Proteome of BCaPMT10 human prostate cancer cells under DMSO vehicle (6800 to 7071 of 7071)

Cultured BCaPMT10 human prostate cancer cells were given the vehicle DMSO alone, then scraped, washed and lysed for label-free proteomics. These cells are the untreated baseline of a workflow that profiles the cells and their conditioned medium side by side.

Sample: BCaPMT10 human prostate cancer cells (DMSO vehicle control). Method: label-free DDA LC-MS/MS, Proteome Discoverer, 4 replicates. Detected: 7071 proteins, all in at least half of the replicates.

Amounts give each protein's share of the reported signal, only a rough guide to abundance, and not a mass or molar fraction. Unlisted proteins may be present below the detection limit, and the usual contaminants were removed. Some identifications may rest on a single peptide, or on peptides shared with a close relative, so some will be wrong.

Rank	Gene	Protein	Abundance (ppm)
6800	FAM222B	Protein FAM222B	0.37
6801	NF2	Merlin	0.37
6802	PTPN22	Tyrosine-protein phosphatase non-receptor type 22	0.37
6803	DUX1	Double homeobox protein 1	0.37
6804	PCDHB13	Protocadherin beta-13	0.37
6805	MICALL1	MICAL-like protein 1	0.37
6806	TMEM161A	Transmembrane protein 161A	0.37
6807	FAM76B	Protein FAM76B	0.37
6808	CACNA1I	Voltage-dependent T-type calcium channel subunit alpha-1I	0.36
6809	BLOC1S1	Biogenesis of lysosome-related organelles complex 1 subunit 1	0.36
6810	NME7	Nucleoside diphosphate kinase homolog 7	0.36
6811	MAOA	Amine oxidase [flavin-containing] A	0.36
6812	SELENBP1	Methanethiol oxidase	0.36
6813	LDLRAP1	Low density lipoprotein receptor adapter protein 1	0.36
6814	BNC2	Zinc finger protein basonuclin-2	0.36
6815	DAAM2	Disheveled-associated activator of morphogenesis 2	0.36
6816	SLC5A6	Sodium-dependent multivitamin transporter	0.36
6817	RIGI	Antiviral innate immune response receptor RIG-I	0.36
6818	POLB	DNA polymerase beta	0.35
6819	GPATCH3	G patch domain-containing protein 3	0.35
6820	HIPK1	Homeodomain-interacting protein kinase 1	0.35
6821	MOS	Proto-oncogene serine/threonine-protein kinase mos	0.35
6822	PDGFRL	Platelet-derived growth factor receptor-like protein	0.35
6823	SLC7A2	Cationic amino acid transporter 2	0.35
6824	B4GALNT3	Beta-1,4-N-acetylgalactosaminyltransferase 3	0.35
6825	SNX9	Sorting nexin-9	0.35
6826	KDR	Vascular endothelial growth factor receptor 2	0.35
6827	GKN1	Gastrokine-1	0.34
6828	GOLPH3L	Golgi phosphoprotein 3-like	0.34
6829	AKAP11	A-kinase anchor protein 11	0.34
6830	AIFM3	Apoptosis-inducing factor 3	0.34
6831	NCOR2	Nuclear receptor corepressor 2	0.34
6832	ATF6	Cyclic AMP-dependent transcription factor ATF-6 alpha	0.34
6833	VEZT	Vezatin	0.34
6834	SGSM1	Small G protein signaling modulator 1	0.34
6835	MYH4	Myosin-4	0.34
6836	WASHC2A	WASH complex subunit 2A	0.33
6837	WASHC2C	WASH complex subunit 2C	0.33
6838	SULT1C3	Sulfotransferase 1C3	0.33
6839	GHDC	GH3 domain-containing protein	0.33
6840	TMEM38A	Trimeric intracellular cation channel type A	0.33
6841	CENPB	Major centromere autoantigen B	0.33
6842	STAT5B	Signal transducer and activator of transcription 5B	0.33
6843	ATXN3	Ataxin-3	0.33
6844	DENND6A	Protein DENND6A	0.33
6845	CASQ2	Calsequestrin-2	0.33
6846	TMCO5B	Transmembrane and coiled-coil domain-containing protein 5B	0.33
6847	COQ8B	Atypical kinase COQ8B, mitochondrial	0.32
6848	PELI3	E3 ubiquitin-protein ligase pellino homolog 3	0.32
6849	DCUN1D2	DCN1-like protein 2	0.32
6850	TTC9C	Tetratricopeptide repeat protein 9C	0.32
6851	CXorf38	Uncharacterized protein CXorf38	0.32
6852	TRIM47	E3 ubiquitin-protein ligase TRIM47	0.32
6853	ASH1L	Histone-lysine N-methyltransferase ASH1L	0.32
6854	SETBP1	SET-binding protein	0.32
6855	KCNU1	Potassium channel subfamily U member 1	0.32
6856	CCDC14	Coiled-coil domain-containing protein 14	0.31
6857	CXCL16	C-X-C motif chemokine 16	0.31
6858	CGB3	Choriogonadotropin subunit beta 3	0.31
6859	CGB1	Choriogonadotropin subunit beta variant 1	0.31
6860	CGB7	Choriogonadotropin subunit beta 7	0.31
6861	CGB2	Choriogonadotropin subunit beta variant 2	0.31
6862	MRTFB	Myocardin-related transcription factor B	0.31
6863	ZNF223	Zinc finger protein 223	0.31
6864	TLL1	Tolloid-like protein 1	0.31
6865	PHLDA3	Pleckstrin homology-like domain family A member 3	0.31
6866	PNMA8C	Paraneoplastic antigen-like protein 8C	0.3
6867	WDR25	WD repeat-containing protein 25	0.3
6868	TTC38	Tetratricopeptide repeat protein 38	0.3
6869	ATG9A	Autophagy-related protein 9A	0.3
6870	THADA	tRNA (32-2'-O)-methyltransferase regulator THADA	0.29
6871	SNX13	Sorting nexin-13	0.29
6872	PRKAB1	5'-AMP-activated protein kinase subunit beta-1	0.29
6873	ARSD	Arylsulfatase D	0.29
6874	HSD17B2	17-beta-hydroxysteroid dehydrogenase type 2	0.29
6875	ARIH2	E3 ubiquitin-protein ligase ARIH2	0.29
6876	HTR6	5-hydroxytryptamine receptor 6	0.29
6877	EXOG	Nuclease EXOG, mitochondrial	0.29
6878	LRRC14B	Leucine-rich repeat-containing protein 14B	0.29
6879	TRIM8	E3 ubiquitin-protein ligase TRIM8	0.29
6880	KDM1B	Lysine-specific histone demethylase 2	0.28
6881	ZDHHC20	Palmitoyltransferase ZDHHC20	0.28
6882	THG1L	Probable tRNA(His) guanylyltransferase	0.28
6883	DLL1	Delta-like protein 1	0.28
6884	CLNK	Cytokine-dependent hematopoietic cell linker	0.28
6885	CEP131	Centrosomal protein of 131 kDa	0.28
6886	CIAO3	Cytosolic iron-sulfur assembly component 3	0.28
6887	KLC4	Kinesin light chain 4	0.28
6888	KLC3	Kinesin light chain 3	0.28
6889	TMEM37	Voltage-dependent calcium channel gamma-like subunit	0.28
6890	CCK	Cholecystokinin	0.28
6891	HRH1	Histamine H1 receptor	0.28
6892	GABARAPL1	Gamma-aminobutyric acid receptor-associated protein-like 1	0.28
6893	UBE3C	Ubiquitin-protein ligase E3C	0.27
6894	RRM2B	Ribonucleoside-diphosphate reductase subunit M2 B	0.27
6895	MRFAP1	MORF4 family-associated protein 1	0.27
6896	PVALB	Parvalbumin alpha	0.27
6897	PPP1R15A	Protein phosphatase 1 regulatory subunit 15A	0.27
6898	NME2P1	Putative nucleoside diphosphate kinase	0.27
6899	LOXL3	Lysyl oxidase homolog 3	0.27
6900	ANKRD40	Ankyrin repeat domain-containing protein 40	0.27
6901	TMEM54	Transmembrane protein 54	0.27
6902	FER1L5	Fer-1-like protein 5	0.27
6903	HS3ST5	Heparan sulfate glucosamine 3-O-sulfotransferase 5	0.27
6904	CST1	Cystatin-SN	0.26
6905	CST2	Cystatin-SA	0.26
6906	CST4	Cystatin-S	0.26
6907	FUT11	GDP-fucose protein O-fucosyltransferase 4	0.26
6908	MCRS1	Microspherule protein 1	0.26
6909	MYOM2	Myomesin-2	0.26
6910	PCIF1	mRNA (2'-O-methyladenosine-N(6)-)-methyltransferase	0.26
6911	ZFYVE16	Zinc finger FYVE domain-containing protein 16	0.26
6912	VPS52	Vacuolar protein sorting-associated protein 52 homolog	0.26
6913	CECR2	Chromatin remodeling regulator CECR2	0.26
6914	MOB2	MOB kinase activator 2	0.26
6915	EGFL8	Epidermal growth factor-like protein 8	0.26
6916	WNK2	Serine/threonine-protein kinase WNK2	0.26
6917	NECAP2	Adaptin ear-binding coat-associated protein 2	0.26
6918	HMGXB4	HMG domain-containing protein 4	0.26
6919	ANKRD30A	Ankyrin repeat domain-containing protein 30A	0.26
6920	ACSL1	Long-chain-fatty-acid--CoA ligase 1	0.25
6921	HOXD10	Homeobox protein Hox-D10	0.25
6922	ZNF626	Zinc finger protein 626	0.25
6923	BTBD2	BTB/POZ domain-containing protein 2	0.25
6924	KDELR3	ER lumen protein-retaining receptor 3	0.25
6925	SMG6	Telomerase-binding protein EST1A	0.25
6926	TSEN54	tRNA-splicing endonuclease subunit Sen54	0.25
6927	NEPRO	Nucleolus and neural progenitor protein	0.25
6928	ARVCF	Splicing regulator ARVCF	0.25
6929	DENND2D	DENN domain-containing protein 2D	0.25
6930	RUBCN	Run domain Beclin-1-interacting and cysteine-rich domain-containing protein	0.24
6931	GGT7	Glutathione hydrolase 7	0.24
6932	RNLS	Renalase	0.24
6933	C6orf15	Uncharacterized protein C6orf15	0.24
6934	RABGGTB	Geranylgeranyl transferase type-2 subunit beta	0.24
6935	CYTH4	Cytohesin-4	0.23
6936	CASC3	Protein CASC3	0.23
6937	HECTD4	Probable E3 ubiquitin-protein ligase HECTD4	0.23
6938	EAPP	E2F-associated phosphoprotein	0.23
6939	MMP23B	Matrix metalloproteinase-23	0.23
6940	SYNE3	Nesprin-3	0.23
6941	SHPK	Sedoheptulokinase	0.23
6942	DTNB	Dystrobrevin beta	0.23
6943	PCDHB9	Protocadherin beta-9	0.23
6944	HABP2	Factor VII-activating protease	0.22
6945	NRP1	Neuropilin-1	0.22
6946	OPN1SW	Short-wave-sensitive opsin 1	0.22
6947	ADAD2	Adenosine deaminase domain-containing protein 2	0.22
6948	GPRC6A	G-protein coupled receptor family C group 6 member A	0.22
6949	HIGD1A	HIG1 domain family member 1A, mitochondrial	0.22
6950	LRP1	Prolow-density lipoprotein receptor-related protein 1	0.22
6951	GAREM1	GRB2-associated and regulator of MAPK protein 1	0.22
6952	MEI4	Meiosis-specific protein MEI4	0.22
6953	MTHFSD	Methenyltetrahydrofolate synthase domain-containing protein	0.21
6954	MAP2K4	Dual specificity mitogen-activated protein kinase kinase 4	0.21
6955	HEPN1	Putative cancer susceptibility gene HEPN1 protein	0.21
6956	WDR41	WD repeat-containing protein 41	0.21
6957	YPEL5	Protein yippee-like 5	0.21
6958	ASCC1	Activating signal cointegrator 1 complex subunit 1	0.2
6959	IMPACT	Protein IMPACT	0.2
6960	CARD6	Caspase recruitment domain-containing protein 6	0.2
6961	ZNHIT6	Box C/D snoRNA protein 1	0.2
6962	DOCK6	Dedicator of cytokinesis protein 6	0.2
6963	ALAD	Delta-aminolevulinic acid dehydratase	0.2
6964	RNF216	E3 ubiquitin-protein ligase RNF216	0.2
6965	RILPL1	RILP-like protein 1	0.2
6966	MB21D2	Nucleotidyltransferase MB21D2	0.2
6967	KLHL32	Kelch-like protein 32	0.2
6968	FOXA2	Hepatocyte nuclear factor 3-beta	0.2
6969	ERCC4	DNA repair endonuclease XPF	0.19
6970	ARMC9	LisH domain-containing protein ARMC9	0.19
6971	TCEAL1	Transcription elongation factor A protein-like 1	0.19
6972	GPRC5C	G-protein coupled receptor family C group 5 member C	0.19
6973	POLE2	DNA polymerase epsilon subunit 2	0.19
6974	AACS	Acetoacetyl-CoA synthetase	0.19
6975	ATP6V0D2	V-type proton ATPase subunit d 2	0.19
6976	GLYATL3	Glycine N-acyltransferase-like protein 3	0.19
6977	PREX2	Phosphatidylinositol 3,4,5-trisphosphate-dependent Rac exchanger 2 protein	0.19
6978	CUEDC2	CUE domain-containing protein 2	0.18
6979	TAGLN3	Transgelin-3	0.18
6980	TINAG	Tubulointerstitial nephritis antigen	0.18
6981	KANK1	KN motif and ankyrin repeat domain-containing protein 1	0.18
6982	KLHL14	Kelch-like protein 14	0.18
6983	WASHC5	WASH complex subunit 5	0.18
6984	ADISSP	Adipose-secreted signaling protein	0.18
6985	ICE2	Little elongation complex subunit 2	0.18
6986	GATM	Glycine amidinotransferase, mitochondrial	0.18
6987	SOX11	Transcription factor SOX-11	0.17
6988	ZFPM2	Zinc finger protein ZFPM2	0.17
6989	RANBP6	Ran-binding protein 6	0.17
6990	EFNB2	Ephrin-B2	0.17
6991	ENPP4	Bis(5'-adenosyl)-triphosphatase ENPP4	0.17
6992	ENPP7	Ectonucleotide pyrophosphatase/phosphodiesterase family member 7	0.17
6993	UBL3	Ubiquitin-like protein 3	0.17
6994	ACP6	Lysophosphatidic acid phosphatase type 6	0.17
6995	TBX6	T-box transcription factor TBX6	0.17
6996	MSH3	DNA mismatch repair protein Msh3	0.17
6997	NPDC1	Neural proliferation differentiation and control protein 1	0.17
6998	CBX4	E3 SUMO-protein ligase CBX4	0.17
6999	PHPT1	14 kDa phosphohistidine phosphatase	0.16
7000	PRKACB	cAMP-dependent protein kinase catalytic subunit beta	0.16
7001	SULT1E1	Sulfotransferase 1E1	0.16
7002	LRP2	Low-density lipoprotein receptor-related protein 2	0.16
7003	LTV1	Protein LTV1 homolog	0.16
7004	CORO7	Coronin-7	0.16
7005	RGS22	Regulator of G-protein signaling 22	0.15
7006	POLE	DNA polymerase epsilon catalytic subunit A	0.15
7007	UEVLD	Ubiquitin-conjugating enzyme E2 variant 3	0.15
7008	LRRC42	Leucine-rich repeat-containing protein 42	0.15
7009	SH3PXD2A	SH3 and PX domain-containing protein 2A	0.15
7010	MTRF1	Peptide chain release factor 1, mitochondrial	0.15
7011	ARID4A	AT-rich interactive domain-containing protein 4A	0.15
7012	ADCY4	Adenylate cyclase type 4	0.15
7013	CYP27B1	25-hydroxyvitamin D-1 alpha hydroxylase, mitochondrial	0.15
7014	TMCC3	Transmembrane and coiled-coil domain protein 3	0.14
7015	SCLY	Selenocysteine lyase	0.14
7016	LONP2	Lon protease homolog 2, peroxisomal	0.14
7017	NSMCE3	Non-structural maintenance of chromosomes element 3 homolog	0.14
7018	ZXDA	Zinc finger X-linked protein ZXDA	0.14
7019	KDM4C	Lysine-specific demethylase 4C	0.14
7020	EEFSEC	Selenocysteine-specific elongation factor	0.14
7021	PIWIL1	Piwi-like protein 1	0.14
7022	AKR1E2	1,5-anhydro-D-fructose reductase	0.14
7023	KITLG	Kit ligand	0.13
7024	UGT3A1	UDP-glucuronosyltransferase 3A1	0.13
7025	TRAF2	TNF receptor-associated factor 2	0.13
7026	TINF2	TERF1-interacting nuclear factor 2	0.13
7027	NAP1L6P	Putative nucleosome assembly protein 1-like 6	0.13
7028	NNMT	Nicotinamide N-methyltransferase	0.13
7029	DOCK3	Dedicator of cytokinesis protein 3	0.13
7030	SEC11B	Putative signal peptidase complex catalytic subunit SEC11B	0.13
7031	MTO1	5-taurinomethyluridine-[tRNA] synthase subunit MTO1, mitochondrial	0.13
7032	CCP110	Centriolar coiled-coil protein of 110 kDa	0.13
7033	UBE2H	Ubiquitin-conjugating enzyme E2 H	0.13
7034	CXCL8	Interleukin-8	0.12
7035	MED7	Mediator of RNA polymerase II transcription subunit 7	0.12
7036	ARMT1	Damage-control phosphatase ARMT1	0.12
7037	PIK3CA	Phosphatidylinositol 4,5-bisphosphate 3-kinase catalytic subunit alpha isoform	0.12
7038	FAM43A	Protein FAM43A	0.11
7039	KIDINS220	Kinase D-interacting substrate of 220 kDa	0.11
7040	IRGQ	Immunity-related GTPase family Q protein	0.11
7041	CALB1	Calbindin	0.1
7042	EFNA1	Ephrin-A1	0.1
7043	ESPL1	Separin	0.1
7044	REPIN1	DNA-binding protein REPIN1	0.094
7045	CDC20	Cell division cycle protein 20 homolog	0.09
7046	PCSK5	Proprotein convertase subtilisin/kexin type 5	0.09
7047	WDR81	WD repeat-containing protein 81	0.084
7048	TCEAL3	Transcription elongation factor A protein-like 3	0.084
7049	BRCA1	Breast cancer type 1 susceptibility protein	0.084
7050	GPR146	G-protein coupled receptor 146	0.082
7051	DNHD1	Dynein heavy chain domain-containing protein 1	0.078
7052	SPATA31G1	Spermatogenesis-associated protein 31G1	0.076
7053	UGT2A1	UDP-glucuronosyltransferase 2A1	0.068
7054	SENP6	Sentrin-specific protease 6	0.067
7055	PSAPL1	Proactivator polypeptide-like 1	0.065
7056	BRINP1	BMP/retinoic acid-inducible neural-specific protein 1	0.063
7057	CBS	Cystathionine beta-synthase-like protein	0.062
7058	SRRD	SRR1-like protein	0.058
7059	PTPRM	Receptor-type tyrosine-protein phosphatase mu	0.056
7060	IGF1R	Insulin-like growth factor 1 receptor	0.053
7061	PROM1	Prominin-1	0.049
7062	SNX14	Sorting nexin-14	0.047
7063	TXNRD3	Thioredoxin reductase 3	0.046
7064	NOTCH1	Neurogenic locus notch homolog protein 1	0.041
7065	EPB42	Protein 4.2	0.039
7066	DLG3	Disks large homolog 3	0.038
7067	PXDNL	Probable oxidoreductase PXDNL	0.032
7068	INSR	Insulin receptor	0.032
7069	LINC00479	Putative uncharacterized protein encoded by LINC00479	0.03
7070	AEN	Apoptosis-enhancing nuclease	0.03
7071	GARIN5A	Golgi-associated RAB2 interactor protein 5A	0.023